**GNS (N-acetylglucosamine-6-sulfatase), Canis lupus [F1P6L7]**

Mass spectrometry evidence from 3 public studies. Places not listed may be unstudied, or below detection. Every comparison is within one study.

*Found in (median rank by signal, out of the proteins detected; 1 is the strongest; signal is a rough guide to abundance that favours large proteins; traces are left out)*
- endothelial colony-forming cells: no. 390 of 7200 (1 study)
- SI-6 cells (Canis lupus familiaris with Influenza A virus): no. 820 of 1300 (1 study)

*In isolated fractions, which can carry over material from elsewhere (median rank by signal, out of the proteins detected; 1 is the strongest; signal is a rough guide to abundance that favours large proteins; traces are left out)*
- jejunum, mucus: no. 1000 of 3500 (1 study)